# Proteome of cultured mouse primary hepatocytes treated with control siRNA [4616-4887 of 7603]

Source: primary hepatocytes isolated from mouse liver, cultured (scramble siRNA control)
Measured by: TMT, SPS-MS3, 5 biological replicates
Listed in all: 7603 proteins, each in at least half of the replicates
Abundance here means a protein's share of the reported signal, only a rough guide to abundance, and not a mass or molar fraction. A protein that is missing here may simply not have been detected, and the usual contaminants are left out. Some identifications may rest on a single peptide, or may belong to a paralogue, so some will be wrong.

4616. Chchd6 (MICOS complex subunit Mic25); 28 ppm
4617. Etnk2 (Ethanolamine kinase 2); 28 ppm
4618. Stx2 (Syntaxin-2); 28 ppm
4619. Dpy30 (Protein dpy-30 homolog); 28 ppm
4620. Sike1 (Suppressor of IKBKE 1); 28 ppm
4621. Cops7a (COP9 signalosome complex subunit 7a); 28 ppm
4622. Pgghg (Protein-glucosylgalactosylhydroxylysine glucosidase); 28 ppm
4623. Uckl1 (Uridine-cytidine kinase-like 1); 28 ppm
4624. Nt5dc2 (5'-nucleotidase domain-containing 2); 28 ppm
4625. Mrpl35 (Large ribosomal subunit protein bL35m); 28 ppm
4626. Pak4 (Serine/threonine-protein kinase PAK 4); 28 ppm
4627. Abcd2 (ATP-binding cassette sub-family D member 2); 28 ppm
4628. Dpysl2 (Dihydropyrimidinase-related protein 2); 28 ppm
4629. Tusc3 (Dolichyl-diphosphooligosaccharide--protein glycosyltransferase subunit TUSC3); 28 ppm
4630. Clcn2 (Chloride channel protein 2); 28 ppm
4631. Bsdc1 (BSD domain-containing protein 1); 28 ppm
4632. Map4k5 (Mitogen-activated protein kinase kinase kinase kinase 5); 28 ppm
4633. Atg4b (Cysteine protease); 28 ppm
4634. Polr1d (DNA-directed RNA polymerases I and III subunit RPAC2); 27 ppm
4635. RO60 (RNA-binding protein Ro60); 27 ppm
4636. Gba2 (Non-lysosomal glucosylceramidase); 27 ppm
4637. Tmem161b (Transmembrane protein 161B); 27 ppm
4638. Mrps11 (Small ribosomal subunit protein uS11m); 27 ppm
4639. Bmp2k (BMP-2-inducible protein kinase); 27 ppm
4640. Acsl6 (Long-chain-fatty-acid--CoA ligase 6); 27 ppm
4641. Pabpn1 (Polyadenylate-binding protein 2); 27 ppm
4642. Pef1 (Peflin); 27 ppm
4643. Kctd10 (BTB/POZ domain-containing adapter for CUL3-mediated RhoA degradation protein 3); 27 ppm
4644. Rabl3 (Rab-like protein 3); 27 ppm
4645. Surf1 (Surfeit locus protein 1); 27 ppm
4646. Smg7 (Nonsense-mediated mRNA decay factor SMG7); 27 ppm
4647. Kdm5b (Lysine-specific demethylase 5B); 27 ppm
4648. Mrpl21 (Large ribosomal subunit protein bL21m); 27 ppm
4649. Wars2 (Tryptophan--tRNA ligase, mitochondrial); 27 ppm
4650. Cbfb (Core-binding factor subunit beta); 27 ppm
4651. Vnn1 (Pantetheinase); 27 ppm
4652. Insig2 (Insulin-induced gene 2 protein); 27 ppm
4653. Cttnbp2nl (CTTNBP2 N-terminal-like protein); 27 ppm
4654. Denr (Density-regulated protein); 27 ppm
4655. Ccdc88a (Girdin); 27 ppm
4656. Pdcd6 (Programmed cell death protein 6); 27 ppm
4657. Hdac3 (Histone deacetylase 3); 27 ppm
4658. F11 (Coagulation factor XI); 27 ppm
4659. Ralgapb (Ral GTPase-activating protein subunit beta); 27 ppm
4660. Mto1 (5-taurinomethyluridine-[tRNA] synthase subunit MTO1, mitochondrial); 27 ppm
4661. Secisbp2l (Selenocysteine insertion sequence-binding protein 2-like); 27 ppm
4662. Alg8 (Dolichyl pyrophosphate Glc1Man9GlcNAc2 alpha-1,3-glucosyltransferase); 27 ppm
4663. Cnot8 (CCR4-NOT transcription complex subunit 8); 27 ppm
4664. Tmem87a (Transmembrane protein 87A); 27 ppm
4665. Itpkc (Inositol-trisphosphate 3-kinase C); 27 ppm
4666. Rab31 (Ras-related protein Rab-31); 27 ppm
4667. Ercc3 (General transcription and DNA repair factor IIH helicase/translocase subunit XPB); 27 ppm
4668. Vps33b (Vacuolar protein sorting-associated protein 33B); 27 ppm
4669. Slc39a4 (Zinc transporter ZIP4); 27 ppm
4670. Ndufab1 (Acyl carrier protein, mitochondrial); 27 ppm
4671. Ces1b (Carboxylic ester hydrolase); 27 ppm
4672. Hgsnat (Heparan-alpha-glucosaminide N-acetyltransferase); 27 ppm
4673. Map2k6 (Dual specificity mitogen-activated protein kinase kinase 6); 27 ppm
4674. Fabp4 (Fatty acid-binding protein, adipocyte); 27 ppm
4675. Cdc40 (Pre-mRNA-processing factor 17); 27 ppm
4676. Emg1 (Ribosomal RNA small subunit methyltransferase NEP1); 27 ppm
4677. Ralbp1 (RalA-binding protein 1); 27 ppm
4678. Mrps18c (Small ribosomal subunit protein bS18m); 27 ppm
4679. Mlx (Max-like protein X); 27 ppm
4680. Serpinb9g (NK21B); 27 ppm
4681. Itga3 (Integrin alpha-3); 27 ppm
4682. Polr3a (DNA-directed RNA polymerase subunit); 27 ppm
4683. Ccnt2 (Cyclin-T2); 27 ppm
4684. Sorbs3 (Vinexin); 27 ppm
4685. Mrps2 (Small ribosomal subunit protein uS2m); 27 ppm
4686. Atp8b1 (Phospholipid-transporting ATPase IC); 27 ppm
4687. Nagpa (N-acetylglucosamine-1-phosphodiester alpha-N-acetylglucosaminidase); 27 ppm
4688. C1ra (Complement C1r-A subcomponent); 27 ppm
4689. Polr2l (DNA-directed RNA polymerases I, II, and III subunit RPABC5); 27 ppm
4690. Pi4k2b (Phosphatidylinositol 4-kinase type 2-beta); 27 ppm
4691. Pip5k1a (Phosphatidylinositol 4-phosphate 5-kinase type-1 alpha); 27 ppm
4692. Brcc3 (Lys-63-specific deubiquitinase BRCC36); 27 ppm
4693. Ube2r2 (Ubiquitin-conjugating enzyme E2 R2); 27 ppm
4694. Rnf187 (E3 ubiquitin-protein ligase RNF187); 27 ppm
4695. Washc1 (WASH complex subunit 1); 27 ppm
4696. Mmgt1 (ER membrane protein complex subunit 5); 27 ppm
4697. Prmt9 (Protein arginine N-methyltransferase 9); 27 ppm
4698. Tpm2 (Tropomyosin beta chain); 27 ppm
4699. Slc10a5 (Sodium/bile acid cotransporter 5); 27 ppm
4700. Dusp12 (Dual specificity protein phosphatase 12); 27 ppm
4701. Pdcd4 (Programmed cell death protein 4); 27 ppm
4702. Atm (Serine-protein kinase ATM); 27 ppm
4703. Ehmt1 (Histone-lysine N-methyltransferase EHMT1); 26 ppm
4704. Psmg2 (Proteasome assembly chaperone 2); 26 ppm
4705. Ppp6r1 (Serine/threonine-protein phosphatase 6 regulatory subunit 1); 26 ppm
4706. Exosc1 (Exosome complex component CSL4); 26 ppm
4707. Skp1 (S-phase kinase-associated protein 1); 26 ppm
4708. Rbm45 (RNA-binding protein 45); 26 ppm
4709. Ttc39b (Tetratricopeptide repeat protein 39B); 26 ppm
4710. Amd1 (S-adenosylmethionine decarboxylase proenzyme 1); 26 ppm
4711. Itch (E3 ubiquitin-protein ligase Itchy); 26 ppm
4712. Litaf (Lipopolysaccharide-induced tumor necrosis factor-alpha factor homolog); 26 ppm
4713. Fam120c (Constitutive coactivator of PPAR-gamma-like protein 2); 26 ppm
4714. Slc30a5 (Proton-coupled zinc antiporter SLC30A5); 26 ppm
4715. Tom1l2 (TOM1-like protein 2); 26 ppm
4716. Fkbp1a (Peptidyl-prolyl cis-trans isomerase FKBP1A); 26 ppm
4717. Ccdc134 (Coiled-coil domain-containing protein 134); 26 ppm
4718. Cc2d1b (Coiled-coil and C2 domain-containing protein 1B); 26 ppm
4719. Dgat1 (Diacylglycerol O-acyltransferase 1); 26 ppm
4720. Wdr55 (WD repeat-containing protein 55); 26 ppm
4721. Pdk4 ([Pyruvate dehydrogenase (acetyl-transferring)] kinase isozyme 4, mitochondrial); 26 ppm
4722. Hpf1 (Histone PARylation factor 1); 26 ppm
4723. Cebpb (CCAAT/enhancer-binding protein beta); 26 ppm
4724. Dip2a (Disco-interacting protein 2 homolog A); 26 ppm
4725. Isg20 (Interferon-stimulated gene 20 kDa protein); 26 ppm
4726. Sdc1 (Syndecan-1); 26 ppm
4727. Mrps18a (Large ribosomal subunit protein mL66); 26 ppm
4728. Med12 (Mediator of RNA polymerase II transcription subunit 12); 26 ppm
4729. S100a10 (Protein S100-A10); 26 ppm
4730. Tmem177 (Transmembrane protein 177); 26 ppm
4731. Etfbkmt (Electron transfer flavoprotein beta subunit lysine methyltransferase); 26 ppm
4732. Grb10 (Growth factor receptor-bound protein 10); 26 ppm
4733. Tom1l1 (TOM1-like protein 1); 26 ppm
4734. H1-1 (Histone H1.1); 26 ppm
4735. Crlf3 (Cytokine receptor-like factor 3); 26 ppm
4736. Srek1 (Splicing regulatory glutamine/lysine-rich protein 1); 26 ppm
4737. Smcr8 (Guanine nucleotide exchange protein SMCR8); 26 ppm
4738. Cutal (CutA divalent cation tolerance homolog-like); 26 ppm
4739. Ltv1 (Protein LTV1 homolog); 26 ppm
4740. Scap (Sterol regulatory element-binding protein cleavage-activating protein); 26 ppm
4741. Smg9 (Nonsense-mediated mRNA decay factor SMG9); 26 ppm
4742. Sumo1 (Small ubiquitin-related modifier 1); 26 ppm
4743. Dab2ip (Disabled homolog 2-interacting protein); 26 ppm
4744. Mrpl18 (Large ribosomal subunit protein uL18m); 26 ppm
4745. Shfl (Shiftless antiviral inhibitor of ribosomal frameshifting protein homolog); 26 ppm
4746. Creb1 (Cyclic AMP-responsive element-binding protein 1); 26 ppm
4747. Btbd8 (BTB/POZ domain-containing protein 8); 26 ppm
4748. Btrc (F-box/WD repeat-containing protein 1A); 26 ppm
4749. Pfkfb2 (6-phosphofructo-2-kinase/fructose-2,6-bisphosphatase 2); 26 ppm
4750. Dhx32 (Putative pre-mRNA-splicing factor ATP-dependent RNA helicase DHX32); 26 ppm
4751. Sowahc (Ankyrin repeat domain-containing protein SOWAHC); 26 ppm
4752. Atg9a (Autophagy-related protein 9); 26 ppm
4753. Qtrt2 (Queuine tRNA-ribosyltransferase accessory subunit 2); 26 ppm
4754. Gmds (GDP-mannose 4,6 dehydratase); 26 ppm
4755. Clp1 (Polyribonucleotide 5'-hydroxyl-kinase Clp1); 26 ppm
4756. Herc1 (HECT and RLD domain-containing E3 ubiquitin protein ligase family member 1); 26 ppm
4757. Htra2 (Serine protease HTRA2, mitochondrial); 26 ppm
4758. Trim3 (Tripartite motif-containing protein 3); 26 ppm
4759. Epg5 (Ectopic P granules protein 5 homolog); 26 ppm
4760. Rbpms2 (RNA-binding protein with multiple splicing 2); 26 ppm
4761. Uba52 (Ubiquitin-ribosomal protein eL40 fusion protein); 26 ppm
4762. Cyp2c68 (Cytochrome P450, family 2, subfamily c, polypeptide 68); 26 ppm
4763. Trit1 (tRNA dimethylallyltransferase); 26 ppm
4764. Nt5e (5'-nucleotidase); 26 ppm
4765. Exosc6 (Exosome complex component MTR3); 26 ppm
4766. Cpne2 (Copine-2); 26 ppm
4767. Rbm33 (RNA-binding protein 33); 26 ppm
4768. Tspan9 (Tetraspanin-9); 26 ppm
4769. Fgd6 (FYVE, RhoGEF and PH domain-containing protein 6); 25 ppm
4770. Hbb-y (Hemoglobin subunit epsilon-Y2); 25 ppm
4771. Tmem14c (Transmembrane protein 14C); 25 ppm
4772. Nup58 (Nucleoporin p58/p45); 25 ppm
4773. Fhit (Bis(5'-adenosyl)-triphosphatase); 25 ppm
4774. Trex1 (Three-prime repair exonuclease 1); 25 ppm
4775. Nfyc (Nuclear transcription factor Y subunit gamma); 25 ppm
4776. Prcc (Papillary Renal Cell carcinoma (Translocation-associated)); 25 ppm
4777. Vkorc1 (Vitamin K epoxide reductase complex subunit 1); 25 ppm
4778. Exoc6 (Exocyst complex component); 25 ppm
4779. Ehmt2 (Histone-lysine N-methyltransferase EHMT2); 25 ppm
4780. Pigk (GPI-anchor transamidase); 25 ppm
4781. Dpagt1 (UDP-N-acetylglucosamine--dolichyl-phosphate N-acetylglucosaminephosphotransferase); 25 ppm
4782. Akt1s1 (Proline-rich AKT1 substrate 1); 25 ppm
4783. Tbck (TBC domain-containing protein kinase-like protein); 25 ppm
4784. Taf12 (Transcription initiation factor TFIID subunit 12); 25 ppm
4785. Twsg1 (Twisted gastrulation protein homolog 1); 25 ppm
4786. Rela (Transcription factor p65); 25 ppm
4787. Phykpl (5-phosphohydroxy-L-lysine phospho-lyase); 25 ppm
4788. Grtp1 (Growth hormone-regulated TBC protein 1); 25 ppm
4789. Spout1 (28S rRNA (uridine-N(3))-methyltransferase); 25 ppm
4790. Stap2 (Signal-transducing adaptor protein 2); 25 ppm
4791. Tpk1 (Thiamine pyrophosphokinase 1); 25 ppm
4792. Dhrs9 (Dehydrogenase/reductase SDR family member 9); 25 ppm
4793. Snx18 (Sorting nexin); 25 ppm
4794. B3galnt2 (UDP-GalNAc:beta-1,3-N-acetylgalactosaminyltransferase 2); 25 ppm
4795. Mlf2 (Myeloid leukemia factor 2); 25 ppm
4796. Pitpnm1 (Membrane-associated phosphatidylinositol transfer protein 1); 25 ppm
4797. Chd8 (Chromodomain-helicase-DNA-binding protein 8); 25 ppm
4798. Nfkb1 (Nuclear factor NF-kappa-B p105 subunit); 25 ppm
4799. Smg8 (Nonsense-mediated mRNA decay factor SMG8); 25 ppm
4800. Ncoa2 (Nuclear receptor coactivator 2); 25 ppm
4801. Commd5 (COMM domain-containing protein 5); 25 ppm
4802. Vti1b (Vesicle transport through interaction with t-SNAREs 1B homolog); 25 ppm
4803. Imp3 (U3 small nucleolar ribonucleoprotein protein IMP3); 25 ppm
4804. Ndufaf6 (NADH dehydrogenase (ubiquinone) complex I, assembly factor 6); 25 ppm
4805. Gtf3c3 (General transcription factor IIIC, polypeptide 3); 25 ppm
4806. Tomm22 (Mitochondrial import receptor subunit TOM22 homolog); 25 ppm
4807. Top1mt (DNA topoisomerase I, mitochondrial); 25 ppm
4808. Mtx3 (Metaxin); 25 ppm
4809. Ctc1 (CST complex subunit CTC1); 25 ppm
4810. Apcs (Serum amyloid P-component); 25 ppm
4811. Ptprd (Receptor-type tyrosine-protein phosphatase delta); 25 ppm
4812. Jpt1 (Jupiter microtubule associated homolog 1); 25 ppm
4813. Pcmtd2 (Protein-L-isoaspartate O-methyltransferase domain-containing protein 2); 25 ppm
4814. Polr1c (DNA-directed RNA polymerases I and III subunit RPAC1); 25 ppm
4815. Ebag9 (Receptor-binding cancer antigen expressed on SiSo cells); 25 ppm
4816. Ptprb (Receptor-type tyrosine-protein phosphatase beta); 25 ppm
4817. Rab5if (GEL complex subunit OPTI); 25 ppm
4818. Dtd2 (D-aminoacyl-tRNA deacylase 2); 25 ppm
4819. Npm3 (Nucleoplasmin-3); 25 ppm
4820. Zc3hc1 (Zinc finger C3HC-type protein 1); 25 ppm
4821. Q8WUR0 (Protein C19orf12 homolog); 25 ppm
4822. Dolpp1 (Dolichyldiphosphatase 1); 25 ppm
4823. Tacc2 (Transforming acidic coiled-coil-containing protein 2); 25 ppm
4824. Ncoa4 (Nuclear receptor coactivator 4); 25 ppm
4825. Junb (Transcription factor JunB); 25 ppm
4826. Zgpat (Zinc finger CCCH-type with G patch domain-containing protein); 25 ppm
4827. Commd1 (COMM domain-containing protein 1); 25 ppm
4828. Setd7 (Histone-lysine N-methyltransferase SETD7); 25 ppm
4829. Lias (Lipoyl synthase, mitochondrial); 25 ppm
4830. Ubqln1 (Ubiquilin-1); 25 ppm
4831. Mcl1 (Induced myeloid leukemia cell differentiation protein Mcl-1 homolog); 25 ppm
4832. Polr3e (DNA-directed RNA polymerase III subunit RPC5); 25 ppm
4833. Bud31 (Protein BUD31 homolog); 24 ppm
4834. Khdc4 (KH homology domain-containing protein 4); 24 ppm
4835. Il6st (Interleukin-6 receptor subunit beta); 24 ppm
4836. Mycbp (c-Myc-binding protein); 24 ppm
4837. Ggct (Gamma-glutamylcyclotransferase); 24 ppm
4838. Atxn1 (Ataxin-1); 24 ppm
4839. Snrpd1 (Small nuclear ribonucleoprotein Sm D1); 24 ppm
4840. GOLGA7B (Golgin subfamily A member 7B); 24 ppm
4841. Epn2 (Epsin-2); 24 ppm
4842. Tacc1 (Transforming acidic coiled-coil-containing protein 1); 24 ppm
4843. Fbxw9 (F-box and WD-40 domain protein 9); 24 ppm
4844. Trim34a (E3 ubiquitin-protein ligase TRIM34A); 24 ppm
4845. Wdr59 (GATOR2 complex protein WDR59); 24 ppm
4846. Dcp2 (m7GpppN-mRNA hydrolase); 24 ppm
4847. Ubxn6 (UBX domain-containing protein 6); 24 ppm
4848. Gdpd1 (Lysophospholipase D GDPD1); 24 ppm
4849. Tnfaip3 (Tumor necrosis factor alpha-induced protein 3); 24 ppm
4850. Dock4 (Dedicator of cytokinesis protein 4); 24 ppm
4851. D17h6s53e (Uncharacterized protein C6orf47 homolog); 24 ppm
4852. Cpne8 (Copine-8); 24 ppm
4853. Bcl2l1 (Bcl-2-like protein 1); 24 ppm
4854. Tsku (Tsukushi); 24 ppm
4855. Gpr89 (Golgi pH regulator); 24 ppm
4856. Trim7 (E3 ubiquitin-protein ligase TRIM7); 24 ppm
4857. Mgmt (Methylated-DNA--protein-cysteine methyltransferase); 24 ppm
4858. Mphosph6 (M-phase phosphoprotein 6); 24 ppm
4859. Tk2 (Thymidine kinase 2, mitochondrial); 24 ppm
4860. Clcn4 (H(+)/Cl(-) exchange transporter 4); 24 ppm
4861. Pnkd (Probable thioesterase PNKD); 24 ppm
4862. Jtb (Protein JTB); 24 ppm
4863. Ccdc50 (Coiled-coil domain-containing protein 50); 24 ppm
4864. Cd302 (CD302 antigen); 24 ppm
4865. Cd81 (CD81 antigen); 24 ppm
4866. Glrx (Glutaredoxin-1); 24 ppm
4867. Micu2 (Calcium uptake protein 2, mitochondrial); 24 ppm
4868. Abcg8 (ATP-binding cassette sub-family G member 8); 24 ppm
4869. Cdk5rap1 (Mitochondrial tRNA methylthiotransferase CDK5RAP1); 24 ppm
4870. Mettl13 (eEF1A lysine and N-terminal methyltransferase); 24 ppm
4871. Spint2 (Kunitz-type protease inhibitor 2); 24 ppm
4872. Ajuba (LIM domain-containing protein ajuba); 24 ppm
4873. Tbcc (Tubulin-specific chaperone C); 24 ppm
4874. Stard4 (StAR-related lipid transfer protein 4); 24 ppm
4875. Slc29a1 (Equilibrative nucleoside transporter 1); 24 ppm
4876. Cdkn1b (Cyclin-dependent kinase inhibitor 1B); 24 ppm
4877. Irgq (Immunity-related GTPase family Q protein); 24 ppm
4878. Tgs1 (Trimethylguanosine synthase); 24 ppm
4879. Slc6a9 (Sodium- and chloride-dependent glycine transporter 1); 24 ppm
4880. Orc4 (Origin recognition complex subunit 4); 24 ppm
4881. Ppih (Peptidyl-prolyl cis-trans isomerase H); 24 ppm
4882. Mettl3 (N(6)-adenosine-methyltransferase catalytic subunit METTL3); 24 ppm
4883. Nme7 (Nucleoside diphosphate kinase homolog 7); 24 ppm
4884. Q9CYI0 (Protein Njmu-R1); 24 ppm
4885. Lrrk1 (Leucine-rich repeat serine/threonine-protein kinase 1); 24 ppm
4886. Vezt (Vezatin); 24 ppm
4887. Trim12c (Tripartite motif-containing 12C); 24 ppm